**FYVE, RhoGEF and PH domain-containing protein 5 (Fgd5), Mus musculus**

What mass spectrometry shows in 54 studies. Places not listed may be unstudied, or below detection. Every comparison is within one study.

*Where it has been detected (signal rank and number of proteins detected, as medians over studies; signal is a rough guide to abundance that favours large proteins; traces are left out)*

  glomerular endothelial cells	#450 of 4000 (1 study)
  liver endothelial cells	#630 of 4100 (1 study)
  glomeruli	#1300 of 9700 (1 study)
  lung tumor	#1100 of 5500 (1 study)
  liver sinusoidal endothelial cells	#1300 of 6500 (1 study)
  bEnd.3 cells	#1400 of 5300 (2 studies, 1100 to 1600)
  kidney glomerulus	#1800 of 8800 (1 study)
  mesangial cells	#1200 of 3500 (1 study)
  cerebral microvessels	#1000 of 2300 (1 study)
  brain endothelial cells	#1900 of 5500 (3 studies, 1600 to 3300)
  glomerulus	#2200 of 6100 (3 studies, 1100 to 2200)
  lung	#2700 of 6000 (16 studies, middle half 2500 to 3800)
  heart	#2500 of 4900 (2 studies, 2300 to 2700)
  subcutaneous adipose tissue	#3400 of 8700 (1 study)
  brown adipose tissue	#2900 of 6300 (2 studies, 2400 to 3400)
  visceral adipose tissue	#3600 of 8700 (1 study)
  forebrain	#3400 of 7600 (1 study)
  fetal liver HSPCs	#2300 of 3300 (1 study)
  aorta	#3000 of 4800 (1 study)
  stomach	#3800 of 7100 (1 study)
  gonadal adipose tissue	#3800 of 6400 (1 study)
  kidney tubules	#4400 of 6600 (1 study)
  adipose tissue	#4400 of 6500 (1 study)
  kidney	#5100 of 8600 (2 studies, 4300 to 5800)
  subcutaneous white adipose tissue	#4700 of 7100 (2 studies, 3800 to 5500)
  large intestine	#4800 of 7300 (1 study)
  pluripotent stem cells	#4700 of 7000 (1 study)
  liver	#5500 of 8900 (2 studies, 4500 to 6400)
  brain	#7400 of 11000 (1 study)

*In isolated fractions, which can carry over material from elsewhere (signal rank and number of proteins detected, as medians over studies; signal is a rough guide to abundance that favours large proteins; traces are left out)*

  dermal microvascular endothelial cells, extracellular vesicles	#580 of 3300 (1 study)
  brain endothelial cells, extracellular vesicles	#1200 of 4900 (1 study)
  lung, nuclear extract	#2000 of 7400 (1 study)

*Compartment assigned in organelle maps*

  plasma membrane (UniProt gives cytoplasm and cytoskeleton)	E14TG2a cells

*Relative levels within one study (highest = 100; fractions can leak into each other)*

  glomerular endothelial cells 100, mesangial cells 27
  lung 100, heart 76, stomach 61, subcutaneous white adipose tissue 53, down to brain 26

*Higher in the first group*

  heterozygous Chchd10 mutant knock-in vs wild type, in heart tissue of mice: 1.5× (n=4)
  CCl4 vs olive oil control, in liver of male C57BL/6 mice: 1.3× (n=3)
  cerulein-induced acute pancreatitis vs sham, in pancreas of mice: 1.5× (n=6)

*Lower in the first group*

  CYLD-deficient vs wild-type, day 3 of reprogramming, in mouse embryonic fibroblasts and early iPSC colonies during reprogramming with Yamanaka factors: 1.9× (n=3)
  CYLD-deficient vs wild-type, day 4 of reprogramming, in mouse embryonic fibroblasts and early iPSC colonies during reprogramming with Yamanaka factors: 1.6× (n=3)
  day 3 vs day 0 of reprogramming, CYLD-deficient, in mouse embryonic fibroblasts and early iPSC colonies during reprogramming with Yamanaka factors: 2.3× (n=3)
  Pkp2 conditional knockout vs control, in right ventricle of mice: 1.6× (n=5)

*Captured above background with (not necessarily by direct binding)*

  FZD4-BioID pull-down vs GFP-BioID pull-down, in streptavidin pull-downs of V5-FZD4-BioID from mouse bEnd.3 brain endothelial cells vs streptavidin pull-downs of GFP-BioID from mouse bEnd.3 brain endothelial cells: 3.3× (n=2)

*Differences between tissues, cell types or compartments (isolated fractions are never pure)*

  isolated brain endothelial cells vs full brain tissue, in Mus musculus: 120× higher (n=4)
  cTECs vs mTECs, in Mus musculus: 1.7× lower (n=3)
  lung vs liver, ZT7, in Mus musculus nuclear extract: 5.3× higher (n=3)
  lung vs liver, ZT10, in Mus musculus nuclear extract: 8.4× higher (n=3)
  mesangial cells vs endothelial cells, in Mus musculus: 3.5× lower (n=5)

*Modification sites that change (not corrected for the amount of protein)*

  S455 phosphorylation (Q80UZ0): enalapril and metoprolol vs saline, in sham-operated mice, in left ventricle tissue of adult mice: 2.7× higher (n=6)